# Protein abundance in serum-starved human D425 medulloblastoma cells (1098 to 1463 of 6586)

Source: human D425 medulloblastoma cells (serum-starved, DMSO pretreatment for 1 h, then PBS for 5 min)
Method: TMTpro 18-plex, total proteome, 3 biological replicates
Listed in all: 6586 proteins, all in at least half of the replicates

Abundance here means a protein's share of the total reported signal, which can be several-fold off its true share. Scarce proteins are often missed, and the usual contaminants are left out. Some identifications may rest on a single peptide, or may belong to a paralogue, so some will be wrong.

Clathrin interactor 1 (CLINT1): 0.017%; MYG1 exonuclease (MYG1): 0.017%; Eukaryotic translation initiation factor 3 subunit L (EIF3L): 0.017%; Threonine--tRNA ligase, mitochondrial (TARS2): 0.017%; E3 ubiquitin-protein ligase RNF213 (RNF213): 0.017%; Ribosomal RNA small subunit methyltransferase NEP1 (EMG1): 0.017%; NADH dehydrogenase [ubiquinone] 1 alpha subcomplex subunit 9, mitochondrial (NDUFA9): 0.017%; SWI/SNF complex subunit SMARCC1 (SMARCC1): 0.017%; Lipid droplet-regulating VLDL assembly factor AUP1 (AUP1): 0.017%.
Nuclear protein localization protein 4 homolog (NPLOC4): 0.017%; Glutamate--cysteine ligase catalytic subunit (GCLC): 0.017%; Transgelin-3 (TAGLN3): 0.017%; Casein kinase II subunit alpha (CSNK2A1): 0.017%; AP-3 complex subunit delta-1 (AP3D1): 0.017%; Prolyl endopeptidase (PREP): 0.017%; Large ribosomal subunit protein eL27 (RPL27): 0.017%; Cancer-related nucleoside-triphosphatase (NTPCR): 0.017%; ADP-ribose pyrophosphatase, mitochondrial (NUDT9): 0.017%.
Coiled-coil domain-containing protein 43 (CCDC43): 0.017%; Methylthioribose-1-phosphate isomerase (MRI1): 0.017%; COP9 signalosome complex subunit 2 (COPS2): 0.017%; Retinol-binding protein 3 (RBP3): 0.017%; eIF5-mimic protein 2 (BZW1): 0.017%; cAMP-dependent protein kinase type II-alpha regulatory subunit (PRKAR2A): 0.017%; Glyoxalase domain-containing protein 4 (GLOD4): 0.017%; AMP deaminase 2 (AMPD2): 0.017%; ATP-binding cassette sub-family C member 4 (ABCC4): 0.017%.
Transcriptional regulator ATRX (ATRX): 0.017%; NADH dehydrogenase [ubiquinone] 1 alpha subcomplex assembly factor 2 (NDUFAF2): 0.017%; Glutaminase kidney isoform, mitochondrial (GLS): 0.017%; Polymerase delta-interacting protein 3 (POLDIP3): 0.017%; Succinate dehydrogenase [ubiquinone] flavoprotein subunit, mitochondrial (SDHA): 0.017%; Zinc finger CCCH domain-containing protein 18 (ZC3H18): 0.017%; Serine/threonine-protein kinase WNK1 (WNK1): 0.017%; 2-oxoglutarate dehydrogenase complex component E1 (OGDH): 0.017%; Peptidyl-prolyl cis-trans isomerase FKBP8 (FKBP8): 0.016%.
ATP-dependent zinc metalloprotease YME1L1 (YME1L1): 0.016%; Nucleolar protein 14 (NOP14): 0.016%; Small ribosomal subunit protein uS5m (MRPS5): 0.016%; A-kinase anchor protein 8 (AKAP8): 0.016%; 26S proteasome non-ATPase regulatory subunit 8 (PSMD8): 0.016%; 26S proteasome regulatory subunit 10B (PSMC6): 0.016%; NAD-dependent malic enzyme, mitochondrial (ME2): 0.016%; Large ribosomal subunit protein bL9m (MRPL9): 0.016%; Copine-1 (CPNE1): 0.016%.
Cysteine and histidine-rich domain-containing protein 1 (CHORDC1): 0.016%; S-phase kinase-associated protein 1 (SKP1): 0.016%; Malignant T-cell-amplified sequence 1 (MCTS1): 0.016%; ADP-ribosylation factor 3 (ARF3): 0.016%; Glycogen phosphorylase, brain form (PYGB): 0.016%; Putative protein-lysine deacylase ABHD14B (ABHD14B): 0.016%; Chromosome alignment-maintaining phosphoprotein 1 (CHAMP1): 0.016%; Myosin light polypeptide 6 (MYL6): 0.016%; Caldesmon (CALD1): 0.016%.
V-type proton ATPase subunit E 1 (ATP6V1E1): 0.016%; E3 ubiquitin-protein ligase BRE1A (RNF20): 0.016%; Signal transducing adapter molecule 1 (STAM): 0.016%; YTH domain-containing protein 1 (YTHDC1): 0.016%; U3 small nucleolar RNA-associated protein 4 homolog (UTP4): 0.016%; Protein PBDC1 (PBDC1): 0.016%; Coatomer subunit epsilon (COPE): 0.016%; Alpha-aminoadipic semialdehyde dehydrogenase (ALDH7A1): 0.016%; Cullin-4B (CUL4B): 0.016%.
DNA-directed RNA polymerase I subunit RPA49 (POLR1E): 0.016%; Cullin-1 (CUL1): 0.016%; Signal recognition particle subunit SRP54 (SRP54): 0.016%; Cytochrome c (CYCS): 0.016%; Transducin beta-like protein 3 (TBL3): 0.016%; Nuclear pore complex protein Nup107 (NUP107): 0.016%; A0A0B4J2D5: 0.016%; RNA-binding protein 34 (RBM34): 0.016%; Pyruvate dehydrogenase E1 component subunit beta, mitochondrial (PDHB): 0.016%.
Peptidyl-prolyl cis-trans isomerase FKBP10 (FKBP10): 0.016%; Guanine nucleotide-binding protein-like 3 (GNL3): 0.016%; Pre-mRNA-splicing factor ATP-dependent RNA helicase DHX16 (DHX16): 0.016%; Cytosolic non-specific dipeptidase (CNDP2): 0.016%; TATA element modulatory factor (TMF1): 0.016%; Chromobox protein homolog 5 (CBX5): 0.016%; Nucleoside diphosphate kinase A (NME1): 0.016%; Small nuclear ribonucleoprotein Sm D3 (SNRPD3): 0.016%; Small ribosomal subunit protein uS15m (MRPS15): 0.016%.
ADP-sugar pyrophosphatase (NUDT5): 0.016%; G-rich sequence factor 1 (GRSF1): 0.016%; Dihydrolipoyl dehydrogenase, mitochondrial (DLD): 0.016%; ATP-dependent RNA helicase DDX24 (DDX24): 0.016%; Peptidyl-prolyl cis-trans isomerase FKBP5 (FKBP5): 0.016%; Sorting nexin-6 (SNX6): 0.016%; Nuclear pore complex protein Nup214 (NUP214): 0.016%; N-acetylglucosamine-6-sulfatase (GNS): 0.016%; Lipopolysaccharide-responsive and beige-like anchor protein (LRBA): 0.016%.
Contactin-1 (CNTN1): 0.016%; Annexin A4 (ANXA4): 0.016%; Tubulin-specific chaperone D (TBCD): 0.016%; Transportin-1 (TNPO1): 0.016%; Armadillo repeat-containing protein 6 (ARMC6): 0.016%; Calcium homeostasis endoplasmic reticulum protein (CHERP): 0.016%; Homeobox protein OTX2 (OTX2): 0.016%; THUMP domain-containing protein 1 (THUMPD1): 0.016%; Cleavage and polyadenylation specificity factor subunit 2 (CPSF2): 0.016%.
GRIP1-associated protein 1 (GRIPAP1): 0.016%; Serine/arginine-rich splicing factor 9 (SRSF9): 0.016%; Peroxiredoxin-5, mitochondrial (PRDX5): 0.016%; Ribosome biogenesis protein WDR12 (WDR12): 0.015%; ESF1 homolog (ESF1): 0.015%; Cytosolic acyl coenzyme A thioester hydrolase (ACOT7): 0.015%; Dihydrolipoyllysine-residue acetyltransferase component of pyruvate dehydrogenase complex, mitochondrial (DLAT): 0.015%; Isovaleryl-CoA dehydrogenase, mitochondrial (IVD): 0.015%; Protein SEC13 homolog (SEC13): 0.015%.
Double-strand-break repair protein rad21 homolog (RAD21): 0.015%; Probable ATP-dependent RNA helicase DDX47 (DDX47): 0.015%; Tumor protein D54 (TPD52L2): 0.015%; High mobility group nucleosome-binding domain-containing protein 4 (HMGN4): 0.015%; ATP-binding cassette sub-family D member 3 (ABCD3): 0.015%; Aminoacyl tRNA synthase complex-interacting multifunctional protein 2 (AIMP2): 0.015%; Serpin H1 (SERPINH1): 0.015%; C-terminal-binding protein 1 (CTBP1): 0.015%; BAG family molecular chaperone regulator 3 (BAG3): 0.015%.
Serine/arginine-rich splicing factor 10 (SRSF10): 0.015%; DnaJ homolog subfamily A member 2 (DNAJA2): 0.015%; Methylcrotonoyl-CoA carboxylase beta chain, mitochondrial (MCCC2): 0.015%; Pleiotropic regulator 1 (PLRG1): 0.015%; ATP-dependent Clp protease proteolytic subunit, mitochondrial (CLPP): 0.015%; 2',3'-cyclic-nucleotide 3'-phosphodiesterase (CNP): 0.015%; Oxysterol-binding protein 1 (OSBP): 0.015%; Ubiquitin-like protein 4A (UBL4A): 0.015%; Small ubiquitin-related modifier 1 (SUMO1): 0.015%.
Uridine 5'-monophosphate synthase (UMPS): 0.015%; Large ribosomal subunit protein mL39 (MRPL39): 0.015%; Ras GTPase-activating-like protein IQGAP2 (IQGAP2): 0.015%; Thymocyte nuclear protein 1 (THYN1): 0.015%; ADP-ribosylation factor-like protein 2 (ARL2): 0.015%; RNA-binding protein NOB1 (NOB1): 0.015%; Ras-related protein Rab-6A (RAB6A): 0.015%; Phosphoenolpyruvate carboxykinase [GTP], mitochondrial (PCK2): 0.015%; Actin nucleation-promoting factor WASL (WASL): 0.015%.
Protein pelota homolog (PELO): 0.015%; mRNA cap guanine-N(7) methyltransferase (RNMT): 0.015%; Replication factor C subunit 3 (RFC3): 0.015%; ATP-dependent DNA/RNA helicase DHX36 (DHX36): 0.015%; Thioredoxin reductase 1, cytoplasmic (TXNRD1): 0.015%; Splicing factor 45 (RBM17): 0.015%; Cytochrome b-c1 complex subunit 8 (UQCRQ): 0.015%; U3 small nucleolar RNA-associated protein 15 homolog (UTP15): 0.015%; NudC domain-containing protein 1 (NUDCD1): 0.015%.
Nipped-B-like protein (NIPBL): 0.015%; Kinesin-like protein KIF23 (KIF23): 0.015%; BRO1 domain-containing protein BROX (BROX): 0.015%; Transformer-2 protein homolog alpha (TRA2A): 0.015%; Mitogen-activated protein kinase 3 (MAPK3): 0.015%; dCTP pyrophosphatase 1 (DCTPP1): 0.015%; Kinesin-like protein KIF14 (KIF14): 0.015%; Cyclin-dependent kinase 1 (CDK1): 0.015%; 1-phosphatidylinositol 4,5-bisphosphate phosphodiesterase gamma-1 (PLCG1): 0.015%.
Serine/arginine repetitive matrix protein 1 (SRRM1): 0.015%; Ribosomal protein S6 kinase alpha-3 (RPS6KA3): 0.015%; Aminoacylase-1 (ACY1): 0.015%; Palmitoyl-protein thioesterase ABHD10, mitochondrial (ABHD10): 0.015%; Large ribosomal subunit protein uL22m (MRPL22): 0.015%; CLIP-associating protein 2 (CLASP2): 0.015%; Importin subunit alpha-5 (KPNA1): 0.015%; Protein transport protein Sec23A (SEC23A): 0.015%; Splicing factor 1 (SF1): 0.015%.
Medium-chain specific acyl-CoA dehydrogenase, mitochondrial (ACADM): 0.015%; RNA-binding protein 4 (RBM4): 0.015%; ER membrane protein complex subunit 1 (EMC1): 0.015%; WW domain-binding protein 2 (WBP2): 0.015%; RNA-binding protein 12B (RBM12B): 0.015%; Omega-amidase NIT2 (NIT2): 0.015%; Flotillin-1 (FLOT1): 0.015%; CD2-associated protein (CD2AP): 0.015%; CAAX prenyl protease 1 homolog (ZMPSTE24): 0.015%.
mRNA turnover protein 4 homolog (MRTO4): 0.015%; DNA-directed RNA polymerases I and III subunit RPAC1 (POLR1C): 0.015%; Nuclear RNA export factor 1 (NXF1): 0.015%; Large ribosomal subunit protein mL62 (MRPL58): 0.014%; Casein kinase II subunit alpha' (CSNK2A2): 0.014%; DnaJ homolog subfamily C member 2 (DNAJC2): 0.014%; Large ribosomal subunit protein mL38 (MRPL38): 0.014%; Actin-related protein 2/3 complex subunit 4 (ARPC4): 0.014%; Ataxin-2 (ATXN2): 0.014%.
ELKS/Rab6-interacting/CAST family member 1 (ERC1): 0.014%; DNA-directed RNA polymerase I subunit RPA1 (POLR1A): 0.014%; Nuclear receptor corepressor 2 (NCOR2): 0.014%; Triokinase/FMN cyclase (TKFC): 0.014%; Disks large homolog 1 (DLG1): 0.014%; Programmed cell death protein 5 (PDCD5): 0.014%; ATPase family gene 2 protein homolog A (AFG2A): 0.014%; E3 UFM1-protein ligase 1 (UFL1): 0.014%; Carnitine O-palmitoyltransferase 2, mitochondrial (CPT2): 0.014%.
Large ribosomal subunit protein uL24m (MRPL24): 0.014%; Serine/arginine-rich splicing factor 4 (SRSF4): 0.014%; Secretory carrier-associated membrane protein 3 (SCAMP3): 0.014%; Actin-related protein 2/3 complex subunit 1A (ARPC1A): 0.014%; Cleavage stimulation factor subunit 2 (CSTF2): 0.014%; Translation factor GUF1, mitochondrial (GUF1): 0.014%; Erlin-1 (ERLIN1): 0.014%; DNA-directed RNA polymerase I subunit RPA2 (POLR1B): 0.014%; Gamma-glutamylcyclotransferase (GGCT): 0.014%.
Ras-related protein Rab-2A (RAB2A): 0.014%; Disco-interacting protein 2 homolog B (DIP2B): 0.014%; Protein transport protein Sec24D (SEC24D): 0.014%; SUMO-conjugating enzyme UBC9 (UBE2I): 0.014%; Glycerol-3-phosphate phosphatase (PGP): 0.014%; Holocytochrome c-type synthase (HCCS): 0.014%; Nuclear transport factor 2 (NUTF2): 0.014%; Translation initiation factor IF-2, mitochondrial (MTIF2): 0.014%; Zinc finger Ran-binding domain-containing protein 2 (ZRANB2): 0.014%.
Eukaryotic translation initiation factor 4E (EIF4E): 0.014%; Constitutive coactivator of PPAR-gamma-like protein 1 (FAM120A): 0.014%; Myristoylated alanine-rich C-kinase substrate (MARCKS): 0.014%; Purine nucleoside phosphorylase (PNP): 0.014%; Pre-mRNA-splicing factor SYF1 (XAB2): 0.014%; Protein phosphatase 3 catalytic subunit alpha (PPP3CA): 0.014%; Transcriptional repressor p66-alpha (GATAD2A): 0.014%; SWI/SNF-related matrix-associated actin-dependent regulator of chromatin subfamily E member 1 (SMARCE1): 0.014%; AP-2 complex subunit mu (AP2M1): 0.014%.
Nuclear pore complex protein Nup88 (NUP88): 0.014%; Enoyl-CoA delta isomerase 1, mitochondrial (ECI1): 0.014%; Coiled-coil and C2 domain-containing protein 1A (CC2D1A): 0.014%; E3 ubiquitin-protein ligase NEDD4-like (NEDD4L): 0.014%; Notchless protein homolog 1 (NLE1): 0.014%; Calcium/calmodulin-dependent protein kinase type II subunit delta (CAMK2D): 0.014%; Protein SCAF11 (SCAF11): 0.014%; Dihydrolipoyllysine-residue succinyltransferase component of 2-oxoglutarate dehydrogenase complex, mitochondrial (DLST): 0.014%; Protein transport protein Sec16A (SEC16A): 0.014%.
DnaJ homolog subfamily C member 13 (DNAJC13): 0.014%; Citron Rho-interacting kinase (CIT): 0.014%; Zinc finger CCCH domain-containing protein 14 (ZC3H14): 0.014%; Succinate--CoA ligase [ADP-forming] subunit beta, mitochondrial (SUCLA2): 0.014%; Jupiter microtubule associated homolog 2 (JPT2): 0.014%; Superkiller complex protein 8 (SKIC8): 0.014%; Condensin complex subunit 3 (NCAPG): 0.014%; Myeloid-derived growth factor (MYDGF): 0.014%; NEDD8-activating enzyme E1 catalytic subunit (UBA3): 0.014%.
CCAAT/enhancer-binding protein zeta (CEBPZ): 0.014%; RNA-binding protein 6 (RBM6): 0.014%; Remodeling and spacing factor 1 (RSF1): 0.014%; Nesprin-2 (SYNE2): 0.014%; 3-mercaptopyruvate sulfurtransferase (MPST): 0.014%; Phospholipase A-2-activating protein (PLAA): 0.014%; Ubiquitin carboxyl-terminal hydrolase 39 (USP39): 0.014%; Cytochrome b5 type B (CYB5B): 0.014%; Synaptosomal-associated protein 23 (SNAP23): 0.014%.
Protein NipSnap homolog 2 (NIPSNAP2): 0.014%; Glutaredoxin-3 (GLRX3): 0.014%; PDZ and LIM domain protein 5 (PDLIM5): 0.014%; V-type proton ATPase subunit C 1 (ATP6V1C1): 0.014%; Rac GTPase-activating protein 1 (RACGAP1): 0.014%; Translation initiation factor eIF2B subunit delta (EIF2B4): 0.014%; UDP-N-acetylglucosamine--peptide N-acetylglucosaminyltransferase 110 kDa subunit (OGT): 0.014%; Chromatin target of PRMT1 protein (CHTOP): 0.014%; Protein disulfide-isomerase A5 (PDIA5): 0.013%.
Ubiquitin-conjugating enzyme E2 variant 2 (UBE2V2): 0.013%; MAGUK p55 subfamily member 7 (MPP7): 0.013%; Multidrug resistance-associated protein 1 (ABCC1): 0.013%; NADH dehydrogenase [ubiquinone] 1 beta subcomplex subunit 6 (NDUFB6): 0.013%; ADP-ribosylation factor GTPase-activating protein 2 (ARFGAP2): 0.013%; Complex I assembly factor ACAD9, mitochondrial (ACAD9): 0.013%; Creatine kinase B-type (CKB): 0.013%; Band 4.1-like protein 3 (EPB41L3): 0.013%; Ubiquitin-conjugating enzyme E2 K (UBE2K): 0.013%.
Transgelin-2 (TAGLN2): 0.013%; Elongin-B (ELOB): 0.013%; Condensin complex subunit 2 (NCAPH): 0.013%; Synaptophysin (SYP): 0.013%; Cleavage and polyadenylation specificity factor subunit 6 (CPSF6): 0.013%; Oligoribonuclease, mitochondrial (REXO2): 0.013%; Brefeldin A-inhibited guanine nucleotide-exchange protein 1 (ARFGEF1): 0.013%; Phosphatidylinositol 5-phosphate 4-kinase type-2 gamma (PIP4K2C): 0.013%; Set1/Ash2 histone methyltransferase complex subunit ASH2 (ASH2L): 0.013%.
Protein ELYS (AHCTF1): 0.013%; Actin-related protein 2/3 complex subunit 5 (ARPC5): 0.013%; Cysteine--tRNA ligase, cytoplasmic (CARS1): 0.013%; Methionine aminopeptidase 2 (METAP2): 0.013%; Bystin (BYSL): 0.013%; Large ribosomal subunit protein bL17m (MRPL17): 0.013%; Tissue factor pathway inhibitor 2 (TFPI2): 0.013%; THO complex subunit 5 (THOC5): 0.013%; Pre-rRNA-processing protein TSR1 homolog (TSR1): 0.013%.
Nuclear cap-binding protein subunit 1 (NCBP1): 0.013%; Golgi-resident adenosine 3',5'-bisphosphate 3'-phosphatase (BPNT2): 0.013%; Crooked neck-like protein 1 (CRNKL1): 0.013%; KRR1 small subunit processome component homolog (KRR1): 0.013%; Hepatocyte growth factor-regulated tyrosine kinase substrate (HGS): 0.013%; Telomerase RNA component interacting RNase (TRIR): 0.013%; Rho guanine nucleotide exchange factor 2 (ARHGEF2): 0.013%; Torsin-1A-interacting protein 1 (TOR1AIP1): 0.013%; U5 small nuclear ribonucleoprotein 40 kDa protein (SNRNP40): 0.013%.
Apoptosis regulator BAX (BAX): 0.013%; ATP-dependent RNA helicase DDX54 (DDX54): 0.013%; Synaptic vesicle membrane protein VAT-1 homolog-like (VAT1L): 0.013%; Mediator of RNA polymerase II transcription subunit 8 (MED8): 0.013%; Cytoplasmic dynein 1 light intermediate chain 1 (DYNC1LI1): 0.013%; Translocon-associated protein subunit gamma (SSR3): 0.013%; MYND-type zinc finger-containing chromatin reader ZMYND8 (ZMYND8): 0.013%; Anamorsin (CIAPIN1): 0.013%; Thymosin beta-10 (TMSB10): 0.013%.
Myosin phosphatase Rho-interacting protein (MPRIP): 0.013%; Vacuolar protein sorting-associated protein 29 (VPS29): 0.013%; Cation-independent mannose-6-phosphate receptor (IGF2R): 0.013%; Peptidyl-prolyl cis-trans isomerase G (PPIG): 0.013%; Ubiquitin-protein ligase E3A (UBE3A): 0.013%; U4/U6 small nuclear ribonucleoprotein Prp4 (PRPF4): 0.013%; Glutaryl-CoA dehydrogenase, mitochondrial (GCDH): 0.013%; Thioredoxin domain-containing protein 17 (TXNDC17): 0.013%; Mini-chromosome maintenance complex-binding protein (MCMBP): 0.013%.
Bromodomain adjacent to zinc finger domain protein 1A (BAZ1A): 0.013%; Metastasis-associated protein MTA1 (MTA1): 0.013%; Ras-related protein Rap-1b (RAP1B): 0.013%; DnaJ homolog subfamily B member 11 (DNAJB11): 0.013%; Lymphokine-activated killer T-cell-originated protein kinase (PBK): 0.013%; Endoribonuclease Dicer (DICER1): 0.013%; Serine/threonine-protein phosphatase PP1-alpha catalytic subunit (PPP1CA): 0.013%; RNA polymerase II-associated factor 1 homolog (PAF1): 0.013%; Cyclin-dependent kinase 12 (CDK12): 0.013%.
Superkiller complex protein 2 (SKIC2): 0.013%; Sterol-4-alpha-carboxylate 3-dehydrogenase, decarboxylating (NSDHL): 0.013%; Methyl-CpG-binding domain protein 3 (MBD3): 0.013%; Peptidyl-prolyl cis-trans isomerase FKBP3 (FKBP3): 0.013%; Eukaryotic translation initiation factor 3 subunit K (EIF3K): 0.013%; Homeobox protein cut-like 1 (CUX1): 0.013%; Ras-related protein Ral-A (RALA): 0.013%; WD repeat-containing protein 5 (WDR5): 0.013%; tRNA (adenine(58)-N(1))-methyltransferase non-catalytic subunit TRM6 (TRMT6): 0.013%.
Nucleobindin-1 (NUCB1): 0.013%; Protein-L-isoaspartate(D-aspartate) O-methyltransferase (PCMT1): 0.013%; cAMP-dependent protein kinase catalytic subunit alpha (PRKACA): 0.013%; Heat shock factor protein 1 (HSF1): 0.013%; Large ribosomal subunit protein bL19m (MRPL19): 0.013%; Synapse-associated protein 1 (SYAP1): 0.013%; Dual specificity mitogen-activated protein kinase kinase 6 (MAP2K6): 0.013%; Adenylate kinase isoenzyme 1 (AK1): 0.013%; Small ribosomal subunit protein mS39 (PTCD3): 0.013%.
Focal adhesion kinase 1 (PTK2): 0.013%; Cytochrome b-c1 complex subunit Rieske, mitochondrial (UQCRFS1): 0.013%; Alanyl-tRNA editing protein Aarsd1 (AARSD1): 0.013%; Transducin beta-like protein 2 (TBL2): 0.013%; Alpha-taxilin (TXLNA): 0.013%; Mitochondrial fission 1 protein (FIS1): 0.013%; Periphilin-1 (PPHLN1): 0.013%; Serine/threonine-protein phosphatase PP1-gamma catalytic subunit (PPP1CC): 0.013%; Transcription factor BTF3 homolog 4 (BTF3L4): 0.013%.
5'-3' exoribonuclease 2 (XRN2): 0.013%; Thymidylate kinase (DTYMK): 0.013%; Microtubule-associated protein 1 light chain 3 beta (MAP1LC3B): 0.012%; Apoptosis inhibitor 5 (API5): 0.012%; Nuclear pore complex protein Nup160 (NUP160): 0.012%; UBX domain-containing protein 1 (UBXN1): 0.012%; Myosin regulatory light chain 12B (MYL12B): 0.012%; Guanine nucleotide-binding protein subunit alpha-11 (GNA11): 0.012%; Protein IWS1 homolog (IWS1): 0.012%.
SWI/SNF-related matrix-associated actin-dependent regulator of chromatin subfamily B member 1 (SMARCB1): 0.012%; Serine/arginine-rich splicing factor 5 (SRSF5): 0.012%; Poly(A)-specific ribonuclease PARN (PARN): 0.012%; Pre-mRNA-splicing factor RBM22 (RBM22): 0.012%; RNA-binding protein Musashi homolog 1 (MSI1): 0.012%; Dedicator of cytokinesis protein 8 (DOCK8): 0.012%; Aldehyde dehydrogenase X, mitochondrial (ALDH1B1): 0.012%; Mitochondrial import receptor subunit TOM20 homolog (TOMM20): 0.012%; Coatomer subunit gamma-2 (COPG2): 0.012%.
Small subunit processome component 20 homolog (UTP20): 0.012%; Proton-transporting V-type ATPase complex assembly regulator TMEM9 (TMEM9): 0.012%; Prostaglandin E synthase 3 (PTGES3): 0.012%; Condensin complex subunit 1 (NCAPD2): 0.012%; Diablo IAP-binding mitochondrial protein (DIABLO): 0.012%; Poly(rC)-binding protein 4 (PCBP4): 0.012%.